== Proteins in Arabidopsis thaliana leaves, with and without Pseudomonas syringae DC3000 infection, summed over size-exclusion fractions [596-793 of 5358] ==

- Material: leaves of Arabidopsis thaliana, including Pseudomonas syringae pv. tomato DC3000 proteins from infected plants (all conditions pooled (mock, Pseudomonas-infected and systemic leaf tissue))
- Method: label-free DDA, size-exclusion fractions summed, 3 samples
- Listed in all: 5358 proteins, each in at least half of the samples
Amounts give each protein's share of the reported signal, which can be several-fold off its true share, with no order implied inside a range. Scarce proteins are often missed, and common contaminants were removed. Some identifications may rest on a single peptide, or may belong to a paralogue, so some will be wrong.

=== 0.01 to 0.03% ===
{"gene": "ACCT2", "accession": "Q8S4Y1", "description": "Acetyl-CoA acetyltransferase 2", "organism": "Arabidopsis thaliana"}
{"gene": "ACP4", "accession": "Q9SW21", "description": "Acyl carrier protein 4, chloroplastic", "organism": "Arabidopsis thaliana"}
{"gene": "ACS", "accession": "B9DGD6", "description": "Acetyl-coenzyme A synthetase, chloroplastic/glyoxysomal", "organism": "Arabidopsis thaliana"}
{"gene": "ADF10", "accession": "Q9LQ81", "description": "Actin-depolymerizing factor 10", "organism": "Arabidopsis thaliana"}
{"gene": "ADK2", "accession": "Q9LZG0", "description": "Adenosine kinase 2", "organism": "Arabidopsis thaliana"}
{"gene": "AHB2", "accession": "O24521", "description": "Anaerobic nitrite reductase AHB2", "organism": "Arabidopsis thaliana"}
{"gene": "AILP1", "accession": "Q94BR2", "description": "Aluminum induced protein with YGL and LRDR motifs", "organism": "Arabidopsis thaliana"}
{"gene": "AKHSDH1", "accession": "Q9SA18", "description": "Bifunctional aspartokinase/homoserine dehydrogenase 1, chloroplastic", "organism": "Arabidopsis thaliana"}
{"gene": "AKR2A", "accession": "Q9SAR5", "description": "Ankyrin repeat domain-containing protein 2A", "organism": "Arabidopsis thaliana"}
{"gene": "ALDH6B2", "accession": "A8MQR6", "description": "methylmalonate-semialdehyde dehydrogenase (CoA acylating)", "organism": "Arabidopsis thaliana"}
{"gene": "ALEU", "accession": "Q8H166", "description": "Thiol protease aleurain", "organism": "Arabidopsis thaliana"}
{"gene": "APP1", "accession": "F4JQH3", "description": "Aminopeptidase P1", "organism": "Arabidopsis thaliana"}
{"gene": "APP2", "accession": "Q8RY11", "description": "Aminopeptidase P2", "organism": "Arabidopsis thaliana"}
{"gene": "ASE2", "accession": "Q9STG9", "description": "Amidophosphoribosyltransferase 2, chloroplastic", "organism": "Arabidopsis thaliana"}
{"gene": "ASP3", "accession": "P46644", "description": "Aspartate aminotransferase 3, chloroplastic", "organism": "Arabidopsis thaliana"}
{"gene": "At1g01800", "accession": "Q94K30", "description": "AT1G01800 protein", "organism": "Arabidopsis thaliana"}
{"gene": "At1g03680", "accession": "O48737", "description": "Thioredoxin M1, chloroplastic", "organism": "Arabidopsis thaliana"}
{"gene": "At1g07660", "accession": "P59259", "description": "Histone H4", "organism": "Arabidopsis thaliana"}
{"gene": "At1g21670", "accession": "Q9XI11", "description": "DPP6 amino-terminal domain protein", "organism": "Arabidopsis thaliana"}
{"gene": "At1g52510", "accession": "Q8VZ57", "description": "Alpha/beta-Hydrolases superfamily protein", "organism": "Arabidopsis thaliana"}
{"gene": "At1g54220", "accession": "Q5M729", "description": "Dihydrolipoyllysine-residue acetyltransferase component 3 of pyruvate dehydrogenase complex, mitochondrial", "organism": "Arabidopsis thaliana"}
{"gene": "At1g75040", "accession": "P28493", "description": "Pathogenesis-related protein 5", "organism": "Arabidopsis thaliana"}
{"gene": "At2g37230", "accession": "Q9ZUU3", "description": "Large ribosomal subunit protein mL102 (rPPR5)", "organism": "Arabidopsis thaliana"}
{"gene": "At3g15360", "accession": "Q9SEU6", "description": "Thioredoxin M4, chloroplastic", "organism": "Arabidopsis thaliana"}
{"gene": "At3g23600", "accession": "Q9LUG8", "description": "AT3g23600/MDB19_9", "organism": "Arabidopsis thaliana"}
{"gene": "At4g02530", "accession": "O22773", "description": "Thylakoid lumenal 16.5 kDa protein, chloroplastic", "organism": "Arabidopsis thaliana"}
{"gene": "At4g09670", "accession": "Q9SZ83", "description": "Uncharacterized oxidoreductase At4g09670", "organism": "Arabidopsis thaliana"}
{"gene": "At4g13780", "accession": "Q9SVN5", "description": "Methionine--tRNA ligase, cytoplasmic", "organism": "Arabidopsis thaliana"}
{"gene": "At4g18810", "accession": "Q8VYA4", "description": "At4g18810", "organism": "Arabidopsis thaliana"}
{"gene": "At4g20830", "accession": "Q9SVG4", "description": "Berberine bridge enzyme-like 19", "organism": "Arabidopsis thaliana"}
{"gene": "At4g26910", "accession": "Q8H107", "description": "Dihydrolipoyllysine-residue succinyltransferase component of 2-oxoglutarate dehydrogenase complex 2, mitochondrial", "organism": "Arabidopsis thaliana"}
{"gene": "At4g39150", "accession": "Q9T024", "description": "AT4g39150/T22F8_50", "organism": "Arabidopsis thaliana"}
{"gene": "At5g05010", "accession": "Q93Y22", "description": "Coatomer subunit delta", "organism": "Arabidopsis thaliana"}
{"gene": "At5g06060", "accession": "Q9LHT0", "description": "Tropinone reductase homolog At5g06060", "organism": "Arabidopsis thaliana"}
{"gene": "At5g36230", "accession": "Q93ZC2", "description": "ARM repeat superfamily protein", "organism": "Arabidopsis thaliana"}
{"gene": "At5g45170", "accession": "Q6NMA9", "description": "At5g45170", "organism": "Arabidopsis thaliana"}
{"gene": "At5g47840", "accession": "Q9FIJ7", "description": "Adenylate kinase 2, chloroplastic", "organism": "Arabidopsis thaliana"}
{"gene": "ATPD", "accession": "Q9SSS9", "description": "ATP synthase subunit delta, chloroplastic", "organism": "Arabidopsis thaliana"}
{"gene": "ATS1", "accession": "Q43307", "description": "Glycerol-3-phosphate acyltransferase, chloroplastic", "organism": "Arabidopsis thaliana"}
{"gene": "BAM2", "accession": "O65258", "description": "Beta-amylase 2, chloroplastic", "organism": "Arabidopsis thaliana"}
{"gene": "BGAL6", "accession": "Q9FFN4", "description": "Beta-galactosidase 6", "organism": "Arabidopsis thaliana"}
{"gene": "BIG3", "accession": "Q9LPC5", "description": "Brefeldin A-inhibited guanine nucleotide-exchange protein 3", "organism": "Arabidopsis thaliana"}
{"gene": "BLP3", "accession": "Q93W03", "description": "AT3g56130/F18O21_90", "organism": "Arabidopsis thaliana"}
{"gene": "BSL1", "accession": "Q8L7U5", "description": "Serine/threonine-protein phosphatase BSL1", "organism": "Arabidopsis thaliana"}
{"gene": "BTR1", "accession": "Q9LZ82", "description": "Protein BTR1", "organism": "Arabidopsis thaliana"}
{"gene": "BXL4", "accession": "Q9FLG1", "description": "Beta-D-xylosidase 4", "organism": "Arabidopsis thaliana"}
{"gene": "CAD4", "accession": "P48523", "description": "Cinnamyl alcohol dehydrogenase 4", "organism": "Arabidopsis thaliana"}
{"gene": "CATHB3", "accession": "Q94K85", "description": "Cathepsin B-like protease 3", "organism": "Arabidopsis thaliana"}
{"gene": "CBR2", "accession": "P83291", "description": "NADH-cytochrome b5 reductase-like protein", "organism": "Arabidopsis thaliana"}
{"gene": "CLPR1", "accession": "Q9XJ35", "description": "ATP-dependent Clp protease proteolytic subunit-related protein 1, chloroplastic", "organism": "Arabidopsis thaliana"}
{"gene": "CLPR2", "accession": "Q9XJ36", "description": "ATP-dependent Clp protease proteolytic subunit-related protein 2, chloroplastic", "organism": "Arabidopsis thaliana"}
{"gene": "CLPR4", "accession": "Q8LB10", "description": "ATP-dependent Clp protease proteolytic subunit-related protein 4, chloroplastic", "organism": "Arabidopsis thaliana"}
{"gene": "CXE12", "accession": "Q9SMN0", "description": "Probable carboxylesterase 12", "organism": "Arabidopsis thaliana"}
{"gene": "CXE7", "accession": "Q9ZQ91", "description": "Probable carboxylesterase 7", "organism": "Arabidopsis thaliana"}
{"gene": "CYOP", "accession": "Q949P2", "description": "Probable cytosolic oligopeptidase A", "organism": "Arabidopsis thaliana"}
{"gene": "CYP18-3", "accession": "P34790", "description": "Peptidyl-prolyl cis-trans isomerase CYP18-3", "organism": "Arabidopsis thaliana"}
{"gene": "CYP18-4", "accession": "Q42406", "description": "Peptidyl-prolyl cis-trans isomerase CYP18-4", "organism": "Arabidopsis thaliana"}
{"gene": "CYP19-1", "accession": "Q38900", "description": "Peptidyl-prolyl cis-trans isomerase CYP19-1", "organism": "Arabidopsis thaliana"}
{"gene": "CYP28", "accession": "O65220", "description": "Peptidyl-prolyl cis-trans isomerase CYP28, chloroplastic", "organism": "Arabidopsis thaliana"}
{"gene": "CYS6", "accession": "Q8H0X6", "description": "Cysteine proteinase inhibitor 6", "organism": "Arabidopsis thaliana"}
{"gene": "DCD", "accession": "F4HYF3", "description": "Bifunctional D-cysteine desulfhydrase/1-aminocyclopropane-1-carboxylate deaminase, mitochondrial", "organism": "Arabidopsis thaliana"}
{"gene": "DEG2", "accession": "B3H581", "description": "DEGP protease 2", "organism": "Arabidopsis thaliana"}
{"gene": "DEGP1", "accession": "O22609", "description": "Protease Do-like 1, chloroplastic", "organism": "Arabidopsis thaliana"}
{"gene": "DHQS", "accession": "Q8VYV7", "description": "3-dehydroquinate synthase, chloroplastic", "organism": "Arabidopsis thaliana"}
{"gene": "DJ1B", "accession": "Q9MAH3", "description": "Protein DJ-1 homolog B", "organism": "Arabidopsis thaliana"}
{"gene": "DXR", "accession": "Q9XFS9", "description": "1-deoxy-D-xylulose 5-phosphate reductoisomerase, chloroplastic", "organism": "Arabidopsis thaliana"}
{"gene": "ELF5A-2", "accession": "Q93VP3", "description": "Eukaryotic translation initiation factor 5A-2", "organism": "Arabidopsis thaliana"}
{"gene": "EMB2247", "accession": "F4KE63", "description": "Valine--tRNA ligase, chloroplastic/mitochondrial 2", "organism": "Arabidopsis thaliana"}
{"gene": "EMB2799", "accession": "Q8VZB1", "description": "NAD(P)-binding Rossmann-fold superfamily protein", "organism": "Arabidopsis thaliana"}
{"gene": "FKBP62", "accession": "Q38931", "description": "Peptidyl-prolyl cis-trans isomerase FKBP62", "organism": "Arabidopsis thaliana"}
{"gene": "fliC", "accession": "Q884Y7", "description": "Flagellin", "organism": "Pseudomonas syringae"}
{"gene": "FQR1", "accession": "Q9LSQ5", "description": "NAD(P)H dehydrogenase (quinone) FQR1", "organism": "Arabidopsis thaliana"}
{"gene": "FTRA2", "accession": "Q8LBP6", "description": "Ferredoxin-thioredoxin reductase subunit A2, chloroplastic", "organism": "Arabidopsis thaliana"}
{"gene": "FUM2", "accession": "Q9FI53", "description": "Fumarate hydratase 2", "organism": "Arabidopsis thaliana"}
{"gene": "GATB", "accession": "Q9FV81", "description": "Glutamyl-tRNA(Gln) amidotransferase subunit B, chloroplastic/mitochondrial", "organism": "Arabidopsis thaliana"}
{"gene": "GDH2", "accession": "Q38946", "description": "Glutamate dehydrogenase 2", "organism": "Arabidopsis thaliana"}
{"gene": "GER3", "accession": "P94072", "description": "Germin-like protein subfamily 3 member 3", "organism": "Arabidopsis thaliana"}
{"gene": "GGP1", "accession": "Q9M0A7", "description": "Gamma-glutamyl peptidase 1", "organism": "Arabidopsis thaliana"}
{"gene": "GHS1", "accession": "Q9LI88", "description": "Ribosomal protein S21 family protein", "organism": "Arabidopsis thaliana"}
{"gene": "GLY3", "accession": "Q9C8L4", "description": "Persulfide dioxygenase ETHE1 homolog, mitochondrial", "organism": "Arabidopsis thaliana"}
{"gene": "GLYR2", "accession": "F4I907", "description": "Glyoxylate/succinic semialdehyde reductase 2, chloroplastic", "organism": "Arabidopsis thaliana"}
{"gene": "GRXS16", "accession": "Q8H7F6", "description": "Bifunctional monothiol glutaredoxin-S16, chloroplastic", "organism": "Arabidopsis thaliana"}
{"gene": "GSTL3", "accession": "Q9LZ06", "description": "Glutathione S-transferase L3", "organism": "Arabidopsis thaliana"}
{"gene": "GSTU13", "accession": "Q9FUS6", "description": "Glutathione S-transferase U13", "organism": "Arabidopsis thaliana"}
{"gene": "GWD3", "accession": "Q6ZY51", "description": "Phosphoglucan, water dikinase, chloroplastic", "organism": "Arabidopsis thaliana"}
{"gene": "HACL", "accession": "Q9LF46", "description": "2-hydroxyacyl-CoA lyase", "organism": "Arabidopsis thaliana"}
{"gene": "HCF173", "accession": "A0A1P8AWY1", "description": "High chlorophyll fluorescence phenotype 173", "organism": "Arabidopsis thaliana"}
{"gene": "HISN4", "accession": "Q9SZ30", "description": "Imidazole glycerol phosphate synthase hisHF, chloroplastic", "organism": "Arabidopsis thaliana"}
{"gene": "HISN8", "accession": "Q9C5U8", "description": "Histidinol dehydrogenase, chloroplastic", "organism": "Arabidopsis thaliana"}
{"gene": "HLB1", "accession": "Q9FHY8", "description": "Protein HLB1", "organism": "Arabidopsis thaliana"}
{"gene": "IBI1", "accession": "Q9M084", "description": "Aspartate--tRNA ligase 2, cytoplasmic", "organism": "Arabidopsis thaliana"}
{"gene": "IDH1", "accession": "Q8LFC0", "description": "Isocitrate dehydrogenase [NAD] regulatory subunit 1, mitochondrial", "organism": "Arabidopsis thaliana"}
{"gene": "IDH5", "accession": "Q945K7", "description": "Isocitrate dehydrogenase [NAD] catalytic subunit 5, mitochondrial", "organism": "Arabidopsis thaliana"}
{"gene": "IMDH3", "accession": "Q9SA14", "description": "3-isopropylmalate dehydrogenase 3, chloroplastic", "organism": "Arabidopsis thaliana"}
{"gene": "IMPL1", "accession": "Q94F00", "description": "Phosphatase IMPL1, chloroplastic", "organism": "Arabidopsis thaliana"}
{"gene": "IVD", "accession": "Q9SWG0", "description": "Isovaleryl-CoA dehydrogenase, mitochondrial", "organism": "Arabidopsis thaliana"}
{"gene": "KPNB1", "accession": "Q9FJD4", "description": "Importin subunit beta-1", "organism": "Arabidopsis thaliana"}
{"gene": "LACS4", "accession": "Q9T0A0", "description": "Long chain acyl-CoA synthetase 4", "organism": "Arabidopsis thaliana"}
{"gene": "LLP", "accession": "Q9LZF5", "description": "Lectin-like protein", "organism": "Arabidopsis thaliana"}
{"gene": "LOX2", "accession": "P38418", "description": "Lipoxygenase 2, chloroplastic", "organism": "Arabidopsis thaliana"}
{"gene": "LTA3", "accession": "F4J5T2", "description": "Dihydrolipoamide acetyltransferase component of pyruvate dehydrogenase complex", "organism": "Arabidopsis thaliana"}
{"gene": "LTP1", "accession": "Q42589", "description": "Non-specific lipid-transfer protein 1", "organism": "Arabidopsis thaliana"}
{"gene": "MAB16.20", "accession": "F4K2Y3", "description": "Alpha/beta-Hydrolases superfamily protein", "organism": "Arabidopsis thaliana"}
{"gene": "MAP1B", "accession": "Q9FV52", "description": "Methionine aminopeptidase 1B, chloroplastic", "organism": "Arabidopsis thaliana"}
{"gene": "MAP65-1", "accession": "Q9FLP0", "description": "65-kDa microtubule-associated protein 1", "organism": "Arabidopsis thaliana"}
{"gene": "MCCB", "accession": "Q9LDD8", "description": "Methylcrotonoyl-CoA carboxylase beta chain, mitochondrial", "organism": "Arabidopsis thaliana"}
{"gene": "MES2", "accession": "O80476", "description": "Methylesterase 2", "organism": "Arabidopsis thaliana"}
{"gene": "MIF21.11", "accession": "Q9LUB2", "description": "indole-3-glycerol-phosphate synthase", "organism": "Arabidopsis thaliana"}
{"gene": "MPA24.10", "accession": "Q9FLH2", "description": "2-oxoglutarate dehydrogenase, mitochondrial", "organism": "Arabidopsis thaliana"}
{"gene": "MUR1", "accession": "P93031", "description": "GDP-mannose 4,6 dehydratase 2", "organism": "Arabidopsis thaliana"}
{"gene": "NAD-ME1", "accession": "Q9SIU0", "description": "NAD-dependent malic enzyme 1, mitochondrial", "organism": "Arabidopsis thaliana"}
{"gene": "NIT2", "accession": "P32962", "description": "Nitrilase 2", "organism": "Arabidopsis thaliana"}
{"gene": "NIT3", "accession": "P46010", "description": "Nitrilase 3", "organism": "Arabidopsis thaliana"}
{"gene": "NODGS", "accession": "F4J9A0", "description": "Nodulin/glutamine synthase-like protein", "organism": "Arabidopsis thaliana"}
{"gene": "NSP5", "accession": "Q93XW5", "description": "Thiohydroximate-O-sulfate sulfur/sulfate-lyase (nitrile-forming) NSP5", "organism": "Arabidopsis thaliana"}
{"gene": "OTC", "accession": "O50039", "description": "Ornithine transcarbamylase, chloroplastic", "organism": "Arabidopsis thaliana"}
{"gene": "OVA3", "accession": "Q9FEA2", "description": "Glutamate--tRNA ligase, chloroplastic/mitochondrial", "organism": "Arabidopsis thaliana"}
{"gene": "OXP1", "accession": "Q9FIZ7", "description": "5-oxoprolinase 1", "organism": "Arabidopsis thaliana"}
{"gene": "PAB", "accession": "Q94JY0", "description": "Protein IN CHLOROPLAST ATPASE BIOGENESIS, chloroplastic", "organism": "Arabidopsis thaliana"}
{"gene": "PAE7", "accession": "Q940J8", "description": "Pectin acetylesterase 7", "organism": "Arabidopsis thaliana"}
{"gene": "PAP13", "accession": "Q8S9M1", "description": "Probable plastid-lipid-associated protein 13, chloroplastic", "organism": "Arabidopsis thaliana"}
{"gene": "PAP3", "accession": "O82291", "description": "Probable plastid-lipid-associated protein 3, chloroplastic", "organism": "Arabidopsis thaliana"}
{"gene": "PBD2", "accession": "O24633", "description": "Proteasome subunit beta type-2-B", "organism": "Arabidopsis thaliana"}
{"gene": "PBP1", "accession": "O04314", "description": "PYK10-binding protein 1", "organism": "Arabidopsis thaliana"}
{"gene": "PFP-BETA2", "accession": "F4JGR5", "description": "Pyrophosphate--fructose 6-phosphate 1-phosphotransferase subunit beta 2", "organism": "Arabidopsis thaliana"}
{"gene": "PGIC", "accession": "P34795", "description": "Glucose-6-phosphate isomerase, cytosolic", "organism": "Arabidopsis thaliana"}
{"gene": "PGL3", "accession": "Q84WW2", "description": "6-phosphogluconolactonase 3, chloroplastic", "organism": "Arabidopsis thaliana"}
{"gene": "PKP2", "accession": "Q9FLW9", "description": "Plastidial pyruvate kinase 2", "organism": "Arabidopsis thaliana"}
{"gene": "PLDALPHA1", "accession": "Q38882", "description": "Phospholipase D alpha 1", "organism": "Arabidopsis thaliana"}
{"gene": "PME17", "accession": "O22149", "description": "Probable pectinesterase/pectinesterase inhibitor 17", "organism": "Arabidopsis thaliana"}
{"gene": "PMM", "accession": "O80840", "description": "Phosphomannomutase", "organism": "Arabidopsis thaliana"}
{"gene": "POR", "accession": "F4I2F8", "description": "NADPH-protochlorophyllide oxidoreductase", "organism": "Arabidopsis thaliana"}
{"gene": "PPD4", "accession": "O49292", "description": "PsbP domain-containing protein 4, chloroplastic", "organism": "Arabidopsis thaliana"}
{"gene": "PPD6", "accession": "Q9LXX5", "description": "PsbP domain-containing protein 6, chloroplastic", "organism": "Arabidopsis thaliana"}
{"gene": "PRF2", "accession": "Q42418", "description": "Profilin-2", "organism": "Arabidopsis thaliana"}
{"gene": "PSAE2", "accession": "Q9S714", "description": "Photosystem I reaction center subunit IV B, chloroplastic", "organism": "Arabidopsis thaliana"}
{"gene": "PSPTO_4484", "accession": "Q87WQ9", "description": "BON domain-containing protein", "organism": "Pseudomonas syringae"}
{"gene": "PTAC16", "accession": "Q9STF2", "description": "Protein PLASTID TRANSCRIPTIONALLY ACTIVE 16, chloroplastic", "organism": "Arabidopsis thaliana"}
{"gene": "RAF1.1", "accession": "Q9LKR8", "description": "Rubisco accumulation factor 1.1, chloroplastic", "organism": "Arabidopsis thaliana"}
{"gene": "RAF1.2", "accession": "Q9SR19", "description": "Rubisco accumulation factor 1.2, chloroplastic", "organism": "Arabidopsis thaliana"}
{"gene": "RANBP1A", "accession": "Q9LMK7", "description": "Ran-binding protein 1 homolog a", "organism": "Arabidopsis thaliana"}
{"gene": "RD2", "accession": "Q9SIJ8", "description": "Adenine nucleotide alpha hydrolases-like superfamily protein", "organism": "Arabidopsis thaliana"}
{"gene": "RH56", "accession": "Q9LFN6", "description": "DEAD-box ATP-dependent RNA helicase 56", "organism": "Arabidopsis thaliana"}
{"gene": "RHM1", "accession": "Q9SYM5", "description": "Trifunctional UDP-glucose 4,6-dehydratase/UDP-4-keto-6-deoxy-D-glucose 3,5-epimerase/UDP-4-keto-L-rhamnose-reductase RHM1", "organism": "Arabidopsis thaliana"}
{"gene": "RIDA", "accession": "Q94JQ4", "description": "Reactive Intermediate Deaminase A, chloroplastic", "organism": "Arabidopsis thaliana"}
{"gene": "RPL13AB", "accession": "Q9LRX8", "description": "Large ribosomal subunit protein uL13y", "organism": "Arabidopsis thaliana"}
{"gene": "RPL14B", "accession": "Q9T043", "description": "Large ribosomal subunit protein eL14y", "organism": "Arabidopsis thaliana"}
{"gene": "RPL15A", "accession": "O23515", "description": "Large ribosomal subunit protein eL15z", "organism": "Arabidopsis thaliana"}
{"gene": "RPL18AB", "accession": "P51418", "description": "Large ribosomal subunit protein eL20y", "organism": "Arabidopsis thaliana"}
{"gene": "RPL19A", "accession": "Q9SRX2", "description": "Large ribosomal subunit protein eL19x", "organism": "Arabidopsis thaliana"}
{"gene": "RPL21E", "accession": "Q9FDZ9", "description": "Large ribosomal subunit protein eL21x/eL21w", "organism": "Arabidopsis thaliana"}
{"gene": "RPL26A", "accession": "P51414", "description": "Large ribosomal subunit protein uL24z", "organism": "Arabidopsis thaliana"}
{"gene": "RPL31", "accession": "Q9FWS4", "description": "Large ribosomal subunit protein bL31c", "organism": "Arabidopsis thaliana"}
{"gene": "rpl33", "accession": "P56796", "description": "Large ribosomal subunit protein bL33c", "organism": "Arabidopsis thaliana"}
{"gene": "RPL35", "accession": "Q8VZ55", "description": "Large ribosomal subunit protein bL35c", "organism": "Arabidopsis thaliana"}
{"gene": "RPL7AA", "accession": "P49692", "description": "Large ribosomal subunit protein eL8z", "organism": "Arabidopsis thaliana"}
{"gene": "RPL7B", "accession": "P60040", "description": "Large ribosomal subunit protein uL30y", "organism": "Arabidopsis thaliana"}
{"gene": "RPL8A", "accession": "P46286", "description": "Large ribosomal subunit protein uL2z", "organism": "Arabidopsis thaliana"}
{"gene": "RPL9B", "accession": "P49209", "description": "Large ribosomal subunit protein uL6z/uL6y", "organism": "Arabidopsis thaliana"}
{"gene": "RPN10", "accession": "P55034", "description": "26S proteasome non-ATPase regulatory subunit 4 homolog", "organism": "Arabidopsis thaliana"}
{"gene": "RPN12A", "accession": "Q9SGW3", "description": "26S proteasome non-ATPase regulatory subunit 8 homolog A", "organism": "Arabidopsis thaliana"}
{"gene": "RPN7", "accession": "Q93Y35", "description": "26S proteasome non-ATPase regulatory subunit 6 homolog", "organism": "Arabidopsis thaliana"}
{"gene": "RPS12A", "accession": "Q9S9P1", "description": "Small ribosomal subunit protein eS12z", "organism": "Arabidopsis thaliana"}
{"gene": "RPS16-1", "accession": "O65686", "description": "Small ribosomal subunit protein bS16cy", "organism": "Arabidopsis thaliana"}
{"gene": "rps19", "accession": "P56808", "description": "Small ribosomal subunit protein uS19c", "organism": "Arabidopsis thaliana"}
{"gene": "RPS20A", "accession": "P49200", "description": "Small ribosomal subunit protein uS10z/uS10x", "organism": "Arabidopsis thaliana"}
{"gene": "RPS27AC", "accession": "P59233", "description": "Ubiquitin-ribosomal protein eS31x fusion protein", "organism": "Arabidopsis thaliana"}
{"gene": "RPS28A", "accession": "Q9SR73", "description": "Small ribosomal subunit protein eS28z/eS28y", "organism": "Arabidopsis thaliana"}
{"gene": "RPS2C", "accession": "P49688", "description": "Small ribosomal subunit protein uS5x", "organism": "Arabidopsis thaliana"}
{"gene": "RPS7B", "accession": "Q9M885", "description": "Small ribosomal subunit protein eS7y", "organism": "Arabidopsis thaliana"}
{"gene": "RPS7C", "accession": "Q8LD03", "description": "Small ribosomal subunit protein eS7x", "organism": "Arabidopsis thaliana"}
{"gene": "rpsA", "accession": "Q885T1", "description": "30S ribosomal protein S1", "organism": "Pseudomonas syringae"}
{"gene": "rpsC", "accession": "Q889W5", "description": "Small ribosomal subunit protein uS3", "organism": "Pseudomonas syringae"}
{"gene": "SAPX", "accession": "F4JFY5", "description": "L-ascorbate peroxidase", "organism": "Arabidopsis thaliana"}
{"gene": "SBE2.1", "accession": "O23647", "description": "1,4-alpha-glucan-branching enzyme 2-1, chloroplastic/amyloplastic", "organism": "Arabidopsis thaliana"}
{"gene": "SBP1", "accession": "O23264", "description": "Selenium-binding protein 1", "organism": "Arabidopsis thaliana"}
{"gene": "SCPL8", "accession": "Q8RUW5", "description": "Serine carboxypeptidase-like 8", "organism": "Arabidopsis thaliana"}
{"gene": "SELO", "accession": "Q8H126", "description": "Selenoprotein O", "organism": "Arabidopsis thaliana"}
{"gene": "SHM3", "accession": "Q94JQ3", "description": "Serine hydroxymethyltransferase 3, chloroplastic", "organism": "Arabidopsis thaliana"}
{"gene": "SKU5", "accession": "Q9SU40", "description": "Monocopper oxidase-like protein SKU5", "organism": "Arabidopsis thaliana"}
{"gene": "SOT16", "accession": "Q9C9D0", "description": "Cytosolic sulfotransferase 16", "organism": "Arabidopsis thaliana"}
{"gene": "SPP2", "accession": "Q9SJ66", "description": "Probable sucrose-phosphatase 2", "organism": "Arabidopsis thaliana"}
{"gene": "SRRP1", "accession": "Q9LK47", "description": "AT3g23700/MYM9_3", "organism": "Arabidopsis thaliana"}
{"gene": "sucB", "accession": "Q883Z6", "description": "Dihydrolipoyllysine-residue succinyltransferase component of 2-oxoglutarate dehydrogenase complex", "organism": "Pseudomonas syringae"}
{"gene": "sucC", "accession": "Q883Z4", "description": "Succinate--CoA ligase [ADP-forming] subunit beta", "organism": "Pseudomonas syringae"}
{"gene": "SUS1", "accession": "P49040", "description": "Sucrose synthase 1", "organism": "Arabidopsis thaliana"}
{"gene": "SYNO", "accession": "O48593", "description": "Asparagine--tRNA ligase, chloroplastic/mitochondrial", "organism": "Arabidopsis thaliana"}
{"gene": "TL29", "accession": "A0A1P8B8W6", "description": "Thylakoid lumenal 29 kDa protein, chloroplastic", "organism": "Arabidopsis thaliana"}
{"gene": "TRX3", "accession": "Q42403", "description": "Thioredoxin H3", "organism": "Arabidopsis thaliana"}
{"gene": "TRXM2", "accession": "Q9SEU8", "description": "Thioredoxin M2, chloroplastic", "organism": "Arabidopsis thaliana"}
{"gene": "TUBB5", "accession": "P29513", "description": "Tubulin beta-5 chain", "organism": "Arabidopsis thaliana"}
{"gene": "UGP1", "accession": "P57751", "description": "UTP--glucose-1-phosphate uridylyltransferase 1", "organism": "Arabidopsis thaliana"}
{"gene": "UGT88A1", "accession": "Q9LK73", "description": "UDP-glycosyltransferase 88A1", "organism": "Arabidopsis thaliana"}
{"gene": "UVR8", "accession": "Q9FN03", "description": "Ultraviolet-B receptor UVR8", "organism": "Arabidopsis thaliana"}
{"gene": "VLN4", "accession": "O65570", "description": "Villin-4", "organism": "Arabidopsis thaliana"}
{"gene": "WIN1", "accession": "Q9M8M7", "description": "Acetylornithine aminotransferase, chloroplastic/mitochondrial", "organism": "Arabidopsis thaliana"}
{"gene": "XK2", "accession": "Q949W8", "description": "Xylulose kinase 2", "organism": "Arabidopsis thaliana"}
{"gene": "XYL1", "accession": "Q9S7Y7", "description": "Alpha-xylosidase 1", "organism": "Arabidopsis thaliana"}